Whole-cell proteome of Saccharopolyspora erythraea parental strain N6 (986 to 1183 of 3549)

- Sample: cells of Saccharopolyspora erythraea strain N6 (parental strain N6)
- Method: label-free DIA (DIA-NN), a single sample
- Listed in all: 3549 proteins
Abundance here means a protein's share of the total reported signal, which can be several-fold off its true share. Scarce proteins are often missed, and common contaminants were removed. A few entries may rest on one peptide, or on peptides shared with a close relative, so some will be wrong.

Methionine synthase, vitamin_B12 independent (SACE_6182): 0.016%; DUF2218 domain_containing protein OtherID_A4F999_gene_SACE_1301 (GCM10009533_52030): 0.016%; Uncharacterized protein (GCM10009533_35550): 0.016%; Helix_turn_helix transcriptional regulator OtherID_A4FNZ8_gene_SACE_6607 (GCM10009533_37230): 0.016%; SMODS_associated and fused to various effectors domain_containing protein (GCM10009533_67040): 0.016%; Aldose 1_epimerase family protein OtherID_A4F7G5_gene_yihR (GCM10009533_60990): 0.016%; NADH_quinone oxidoreductase subunit B OtherID_A4FPU0_gene_nuoB (nuoB): 0.015%; Alpha_beta hydrolase OtherID_A4F7J2_gene_SACE_0673 (GCM10009533_63240): 0.015%; CDP_alcohol phosphatidyltransferase family protein OtherID_A4FEI5_gene_SACE_3184 (GCM10009533_10750): 0.015%; dTDP_4_dehydrorhamnose 3,5_epimerase OtherID_A4FNG1_gene_rmlC (GCM10009533_31450): 0.015%; tRNA N6_adenosine threonylcarbamoyltransferase OtherID_A0ABP3MMV1_gene_tsaD (gcp): 0.015%.
ABC transporter substrate_binding protein OtherID_A4FNF4_gene_SACE_6409 (GCM10009533_31380): 0.015%; Formyltetrahydrofolate deformylase OtherID_A4FQ19_gene_purU (purU_1): 0.015%; NADPH_dependent F420 reductase OtherID_A4FA46_gene_SACE_1601 (npdG_1): 0.015%; SUF system NifU family Fe_S cluster assembly protein OtherID_A4FBQ9_gene_SACE_2178 (GCM10009533_21160): 0.015%; Bifunctional protein PyrR OtherID_A4FBG0_gene_pyrR (pyrR): 0.015%; VWA domain_containing protein OtherID_A4FG89_gene_SACE_3793 (GCM10009533_18310): 0.015%; Response regulator transcription factor (GCM10009533_56990): 0.015%; Helix_turn_helix domain_containing protein OtherID_A4FLE0_gene_SACE_5679 (GCM10009533_53730): 0.015%; UDP_glucose 6_dehydrogenase (rkpK): 0.015%; Carrier domain_containing protein OtherID_A4FHN2_gene_SACE_4288 (GCM10009533_08090): 0.015%; DUF3152 domain_containing protein OtherID_A4F8M6_gene_SACE_1069 (GCM10009533_33920): 0.015%.
Nicotinate_nucleotide pyrophosphorylase [carboxylating] OtherID_A4FLR0_gene_nadC (nadC): 0.015%; DNA_directed RNA polymerase subunit omega OtherID_A4FBI2_gene_rpoZ (rpoZ): 0.015%; 8_oxo_dGTP diphosphatase (GCM10009533_67290): 0.015%; DUF8083 domain_containing protein (GCM10009533_46720): 0.015%; TetR_AcrR family transcriptional regulator OtherID_A4FJI9_gene_SACE_4948 (GCM10009533_71810): 0.015%; Aldehyde dehydrogenase family protein OtherID_A4FMB3_gene_SACE_6014 (GCM10009533_02400): 0.015%; TIGR03618 family F420_dependent PPOX class oxidoreductase OtherID_A4FH11_gene_SACE_4065 (GCM10009533_47070): 0.015%; Phosphoribosyl_AMP cyclohydrolase OtherID_A4FLL5_gene_hisI (hisI): 0.015%; Histidinol_phosphatase (SACE_6492): 0.015%; GDSL_type esterase_lipase family protein OtherID_A4FC13_gene_SACE_2284 (GCM10009533_43140): 0.015%; Thymidylate kinase (GCM10009533_69300): 0.015%.
PPE family protein OtherID_A4FBH8_gene_SACE_2096 (GCM10009533_20330): 0.015%; Glutamine synthetase OtherID_A0ABN1BYE7_gene_glnA_1 (glnA2): 0.015%; ArsA family ATPase OtherID_A4FAE1_gene_arsA (GCM10009533_27470): 0.015%; Site_2 protease family protein OtherID_A4FM98_gene_SACE_5993 (GCM10009533_02660): 0.015%; NAD(P)H_dependent oxidoreductase OtherID_A4F6G3_gene_SACE_0288 (GCM10009533_45690): 0.015%; Coproporphyrinogen III oxidase OtherID_A4FAS4_gene_hemG (hemG): 0.015%; ATP_dependent DNA helicase UvrD1 OtherID_A4FP72_gene_uvrD (GCM10009533_23940): 0.015%; histidine kinase (GCM10009533_41980): 0.015%; Aspartate carbamoyltransferase OtherID_A4FBG1_gene_pyrB (pyrB): 0.015%; Glutamyl-tRNA reductase (hemA): 0.015%; Pantothenate synthetase OtherID_A4F6T0_gene_panC (panC): 0.015%.
Transcriptional regulator (SACE_6131): 0.015%; Large_conductance mechanosensitive channel OtherID_A4F7T6_gene_mscL (mscL): 0.015%; Twin_arginine translocation pathway signal protein OtherID_A4FB54_gene_SACE_1969 (GCM10009533_17930): 0.015%; SAM_dependent methyltransferase OtherID_A4F7L3_gene_SACE_0695 (GCM10009533_67610): 0.015%; Cation_transporting P_type ATPase B OtherID_A4FP15_gene_ctpA (GCM10009533_64940): 0.015%; LytR family transcriptional attenuator OtherID_A4FQC4_gene_SACE_7090 (GCM10009533_47000): 0.014%; NUDIX hydrolase OtherID_A4FN12_gene_SACE_6265 (GCM10009533_55310): 0.014%; CobQ_CobB_MinD_ParA nucleotide binding domain_containing protein (GCM10009533_38830): 0.014%; CAAX prenyl protease 2_Lysostaphin resistance protein A_like domain_containing protein OtherID_A4FMF3_gene_SACE_6055 (GCM10009533_01990): 0.014%; DUF5931 domain_containing protein OtherID_A4FR47_gene_SACE_7366 (GCM10009533_41600): 0.014%; Phosphate_binding protein OtherID_A4FQD3_gene_phoS2 (pstS): 0.014%.
Inositol 2_dehydrogenase OtherID_A4FDY3_gene_iolG1 (iolG): 0.014%; Guanylate kinase OtherID_A4FBI1_gene_gmk (gmk): 0.014%; Ribonuclease 3 (rnc): 0.014%; RNA polymerase sigma factor (GCM10009533_02140): 0.014%; TetR_AcrR family transcriptional regulator OtherID_A4F8M5_gene_SACE_1068 (GCM10009533_33910): 0.014%; Interferon_induced transmembrane protein OtherID_A4F9T5_gene_SACE_1488 (GCM10009533_04600): 0.014%; GTP cyclohydrolase 1 OtherID_A4F6S1_gene_folE (folE_2): 0.014%; ATP_binding cassette domain_containing protein OtherID_A4FLP5_gene_SACE_5786 (GCM10009533_09040): 0.014%; Exodeoxyribonuclease 7 large subunit OtherID_A4F896_gene_xseA (xseA): 0.014%; 3_isopropylmalate dehydratase large subunit OtherID_A4FMP2_gene_leuC (leuC): 0.014%; Cytochrome c biogenesis protein ResB OtherID_A4FPW9_gene_SACE_6931 (GCM10009533_28500): 0.014%.
Phosphate transport system permease protein PstA OtherID_A4FQD1_gene_pstA (pstA): 0.014%; (2Fe_2S)_binding protein OtherID_A4F8W4_gene_SACE_1161 (GCM10009533_34860): 0.014%; asparagine synthase (glutamine_hydrolyzing) OtherID_A4FMI9_gene_asnB_1 (asnB_1): 0.014%; NADH_quinone oxidoreductase subunit D OtherID_A4FPT8_gene_nuoD (nuoD): 0.014%; Acetylglutamate kinase OtherID_A4FKC5_gene_argB (argB): 0.014%; DUF7455 domain_containing protein OtherID_A4FAN9_gene_SACE_1798 (GCM10009533_50170): 0.014%; IclR family transcriptional regulator OtherID_A4FFI3_gene_SACE_3534 (GCM10009533_15180): 0.014%; Uncharacterized protein (GCM10009533_46010): 0.014%; Imidazoleglycerol_phosphate dehydratase OtherID_A4FLN6_gene_hisB (hisB): 0.014%; Rv0497_like C_terminal domain_containing protein OtherID_A4FQ00_gene_SACE_6963 (GCM10009533_28200): 0.014%; Cell division protein ZapE OtherID_A4FAV9_gene_SACE_1872 (zapE): 0.014%.
Galactose_1_phosphate uridylyltransferase OtherID_A4F7T1_gene_galT (galT): 0.014%; Uncharacterized protein (GCM10009533_71030): 0.014%; DNA repair protein RecN (recN): 0.014%; MurR_RpiR family transcriptional regulator OtherID_A4F6M8_gene_SACE_0353 (GCM10009533_50690): 0.014%; Nucleoside_nucleotide kinase family protein OtherID_A4FMH4_gene_SACE_6076 (GCM10009533_01780): 0.014%; histidine kinase OtherID_A4F5Y1_gene_SACE_0102 (GCM10009533_68930): 0.014%; YceD family protein OtherID_A4FMK0_gene_SACE_6102 (GCM10009533_01530): 0.014%; Dihydrofolate reductase family protein OtherID_A4FNY9_gene_SACE_6597 (GCM10009533_37330): 0.014%; TIGR03618 family F420_dependent PPOX class oxidoreductase OtherID_A4F5Z0_gene_SACE_0111 (GCM10009533_60830): 0.014%; UDP_N_acetylmuramoyl_L_alanyl_D_glutamate__2,6_diaminopimelate ligase (murE): 0.014%; Alpha_beta hydrolase OtherID_A4FII0_gene_SACE_4586 (GCM10009533_24660): 0.014%.
LutB_LldF family L_lactate oxidation iron_sulfur protein OtherID_A4FFF5_gene_SACE_3506 (GCM10009533_15460): 0.014%; Tryptophan__tRNA ligase OtherID_A4F8F9_gene_trpS (trpS_2): 0.014%; DNA 3_5 helicase OtherID_A4F767_gene_SACE_0545 (GCM10009533_38480): 0.013%; MBL fold metallo_hydrolase OtherID_A4F6K0_gene_SACE_0325 (GCM10009533_46050): 0.013%; Acyl_CoA dehydrogenase family protein (GCM10009533_60970): 0.013%; tRNA (guanine_N(7)_)_methyltransferase (trmB): 0.013%; MarR family transcriptional regulator OtherID_A4F7D2_gene_SACE_0611 (GCM10009533_39140): 0.013%; DUF4878 domain_containing protein OtherID_A4FBX5_gene_SACE_2245 (GCM10009533_43520): 0.013%; Enolase C_terminal domain_like protein OtherID_A4FB83_gene_SACE_1998 (GCM10009533_18240): 0.013%; GMC family oxidoreductase N_terminal domain_containing protein (GCM10009533_66720): 0.013%; Uncharacterized protein (GCM10009533_28940): 0.013%.
ADP_ribosylglycohydrolase OtherID_A4F9R5_gene_draG3 (GCM10009533_04810): 0.013%; Fur family transcriptional regulator OtherID_A4F9U5_gene_fur_2 (GCM10009533_04500): 0.013%; Helix_turn_helix transcriptional regulator OtherID_A4F6H5_gene_SACE_0300 (GCM10009533_45800): 0.013%; DUF6542 domain_containing protein (SACE_0940): 0.013%; 5_methyltetrahydropteroyltriglutamate__homocysteine methyltransferase OtherID_A4FIY7_gene_metE (metE_2): 0.013%; Membrane protein insertase YidC OtherID_A4FR75_gene_SACE_7394 (yidC_2): 0.013%; DinB family protein OtherID_A4F6N5_gene_SACE_0360 (GCM10009533_50760): 0.013%; UvrABC system protein B (uvrB): 0.013%; Pyridoxamine 5_phosphate oxidase family protein OtherID_A4FBN3_gene_SACE_2152 (GCM10009533_20900): 0.013%; glutaryl_CoA dehydrogenase (ETF) OtherID_A4FAZ7_gene_fadE7 (GCM10009533_17350): 0.013%; 3_hydroxyacyl_CoA dehydrogenase OtherID_A4FGV2_gene_paaH2 (GCM10009533_47660): 0.013%.
Glycerol operon regulatory protein OtherID_A4FFF8_gene_pcaR (GCM10009533_15430): 0.013%; Endonuclease NucS (nucS): 0.013%; Aldehyde dehydrogenase family protein OtherID_A4FNV8_gene_SACE_6565 (GCM10009533_37650): 0.013%; non_specific serine_threonine protein kinase OtherID_A4F748_gene_pknJ (GCM10009533_38290): 0.013%; LytTR family DNA_binding domain_containing protein OtherID_A4F5Z6_gene_SACE_0117 (GCM10009533_60770): 0.013%; Superfamily II DNA_RNA helicase OtherID_A4FM50_gene_SACE_5942 (GCM10009533_03160): 0.013%; Dihydroxyacetone kinase subunit DhaK OtherID_A4FMZ6_gene_SACE_6248 (dhaK): 0.013%; DUF2469 domain_containing protein OtherID_A4FME4_gene_SACE_6046 (GCM10009533_02080): 0.013%; Uncharacterized protein (GCM10009533_63220): 0.013%; Glucose PTS transporter subunit EIIB OtherID_A4FBE2_gene_SACE_2061 (GCM10009533_19970): 0.013%; Tetratricopeptide repeat protein OtherID_A4F803_gene_SACE_0837 (GCM10009533_29910): 0.013%.
Biotin_dependent 3_methylcrotonyl_coenzyme A carboxylase alpha1 subunit OtherID_A4FQ74_gene_SACE_7038 (GCM10009533_42240): 0.013%; Nucleoid-associated protein GCM10009533_45360 (GCM10009533_45360): 0.013%; Putative pre_16S rRNA nuclease (ruvX): 0.013%; Secreted protein (GCM10009533_64800): 0.013%; Serine_type D_Ala_D_Ala carboxypeptidase OtherID_A4F6R6_gene_SACE_0392 (GCM10009533_51070): 0.013%; Secreted protein OtherID_A4FA42_gene_SACE_1597 (GCM10009533_03510): 0.013%; Methyltransferase OtherID_A4FGH0_gene_SACE_3874 (GCM10009533_13980): 0.012%; Acyl_CoA dehydrogenase family protein OtherID_A4FQ73_gene_acdH (GCM10009533_42250): 0.012%; GTPase HflX OtherID_A0ABN1CV89_gene_hflX (hflX): 0.012%; TIGR02569 family protein OtherID_A4F8M8_gene_SACE_1071 (GCM10009533_33940): 0.012%; RsiW_degrading membrane proteinase PrsW (M82 family) OtherID_A4F6S8_gene_SACE_0404 (GCM10009533_67410): 0.012%.
Deoxyribose_phosphate aldolase (deoC): 0.012%; biotin__[biotin carboxyl_carrier protein] ligase (SACE_6501): 0.012%; Redox_sensing transcriptional repressor Rex OtherID_A4FPY5_gene_rex (rex): 0.012%; ArsA family ATPase OtherID_A4F6J1_gene_SACE_0316 (GCM10009533_45960): 0.012%; GNAT family N_acetyltransferase OtherID_A4FM14_gene_SACE_5906 (GCM10009533_10220): 0.012%; HAD_IB family hydrolase OtherID_A4F6N9_gene_SACE_0365 (GCM10009533_50800): 0.012%; 3_5 exoribonuclease (GCM10009533_27530): 0.012%; TatD family hydrolase OtherID_A4F7W7_gene_tatD (GCM10009533_29550): 0.012%; Cystathionine gamma_lyase OtherID_A4FMN4_gene_SACE_6136 (GCM10009533_01190): 0.012%; MarR_transcriptional regulator (SACE_6221): 0.012%; Dephospho_CoA kinase (coaE): 0.012%.
Asparaginase OtherID_A4FQF0_gene_SACE_7116 (GCM10009533_46740): 0.012%; Glucose_1_phosphate thymidylyltransferase OtherID_A4FPS2_gene_rfbA (rfbA): 0.012%; Cys_tRNA(Pro)_Cys_tRNA(Cys) deacylase OtherID_A4FNH6_gene_SACE_6431 (ybaK): 0.012%; histidine kinase OtherID_A4F7S9_gene_SACE_0762 (GCM10009533_65120): 0.012%; Uma2 family endonuclease OtherID_A4F734_gene_SACE_0512 (GCM10009533_69180): 0.012%; Class II aldolase_adducin family protein OtherID_A4FK81_gene_fucA (GCM10009533_25760): 0.012%; Peptide deformylase OtherID_A4FBJ3_gene_def (def_2): 0.012%; Helicase_associated domain_containing protein OtherID_A4F783_gene_SACE_0561 (GCM10009533_38640): 0.012%; LacI family DNA_binding transcriptional regulator (GCM10009533_71770): 0.012%; DUF397 domain_containing protein OtherID_A4FMQ4_gene_SACE_6156 (GCM10009533_00990): 0.012%; Inositol_1_monophosphatase (GCM10009533_50120): 0.012%.
Sugar phosphate isomerase_epimerase OtherID_A4FK60_gene_iolE (GCM10009533_25960): 0.012%; Pseudouridine synthase (rlu): 0.012%; Glutamate dehydrogenase OtherID_A4FM84_gene_gdh (gdhA): 0.012%; Pyruvate dehydrogenase E1 component (aceE): 0.012%; Solute_binding protein family 3_N_terminal domain_containing protein OtherID_A4FAI4_gene_SACE_1741 (GCM10009533_27930): 0.012%; Daunorubicin resistance protein DrrA family ABC transporter ATP_binding protein OtherID_A4F6U8_gene_SACE_0424 (GCM10009533_49240): 0.012%; Type VII secretion_associated protein OtherID_A4F9W7_gene_SACE_1520 (GCM10009533_04280): 0.012%; Aminotransferase class V_fold PLP_dependent enzyme OtherID_A4F5T3_gene_SACE_0054 (GCM10009533_66510): 0.012%; Isoprenyl transferase OtherID_A4F9U1_gene_uppS_2 (GCM10009533_04540): 0.012%; Predicted metal_sulfur cluster biosynthetic enzyme (SACE_2179): 0.012%; D_threonate 4_phosphate dehydrogenase OtherID_A4FIE2_gene_pdxA3 (GCM10009533_24280): 0.012%.
Uncharacterized protein (GCM10009533_58610): 0.012%; SRPBCC family protein OtherID_A4FG76_gene_SACE_3780 (GCM10009533_18440): 0.012%; Uncharacterized protein (GCM10009533_51770): 0.012%; S9 family peptidase OtherID_A4F6C9_gene_SACE_0253 (GCM10009533_45350): 0.012%; 1,4_dihydroxy_2_naphthoyl_CoA synthase (menB): 0.012%; Replicative DNA helicase (dnaB): 0.012%; aldehyde dehydrogenase (NAD(+)) OtherID_A4F9D9_gene_aldA (GCM10009533_68240): 0.012%; Cytochrome P450 hydroxylase OtherID_A0ABP3P141_gene_GCM10009533_61890 (SACE_2922): 0.011%; Ribosome hibernation promoting factor OtherID_A4FNI8_gene_hpf (raiA): 0.011%; Cation acetate symporter OtherID_A4F7K6_gene_SACE_0688 (GCM10009533_67520): 0.011%; Enolase_phosphatase E1 OtherID_A4FFQ6_gene_mtnC (mtnC): 0.011%.
tRNA_dihydrouridine synthase OtherID_A4FQC1_gene_SACE_7086 (dusB): 0.011%; Acyl_CoA dehydrogenase family protein OtherID_A4FII3_gene_fadE3_2 (GCM10009533_24690): 0.011%; Dynamin family protein OtherID_A4FQV1_gene_SACE_7268 (GCM10009533_33560): 0.011%; Uncharacterized protein (GCM10009533_09940): 0.011%; Helix_turn_helix transcriptional regulator (GCM10009533_64060): 0.011%; Glutamate dehydrogenase (GCM10009533_13900): 0.011%; glycogen phosphorylase (SACE_6216): 0.011%; NADP_dependent oxidoreductase OtherID_A4FF56_gene_SACE_3406 (GCM10009533_16470): 0.011%; HTH cro_C1_type domain_containing protein (GCM10009533_12910): 0.011%; Low molecular weight protein antigen 6 PH domain_containing protein OtherID_A4FMQ8_gene_SACE_6160 (GCM10009533_00940): 0.011%; Adenosylhomocysteinase OtherID_A4FNJ5_gene_sahH (ahcY_2): 0.011%.
Type VII secretion_associated protein OtherID_A4FPH4_gene_hscA (GCM10009533_22880): 0.011%; Methyltransferase domain_containing protein (GCM10009533_09900): 0.011%; Release factor glutamine methyltransferase (prmC): 0.011%; K(+)_insensitive pyrophosphate_energized proton pump OtherID_A4F6P9_gene_hppA (hppA): 0.011%; 2_oxoisovalerate dehydrogenase subunit alpha OtherID_A4FGP8_gene_pdhA2 (pdhA_1): 0.011%; Carrier domain_containing protein OtherID_A4FE38_gene_SACE_3035 (GCM10009533_21620): 0.011%; Glycerol_3_phosphate dehydrogenase (gpsA): 0.011%; Hsp70 family protein OtherID_A4FAH5_gene_SACE_1732 (GCM10009533_27830): 0.011%; dTDP_4_dehydrorhamnose reductase OtherID_Q54117_gene_rfbD (rfbD): 0.011%; DUF3093 domain_containing protein (SACE_1806): 0.011%; Ribosomal RNA small subunit methyltransferase A (rsmA): 0.011%.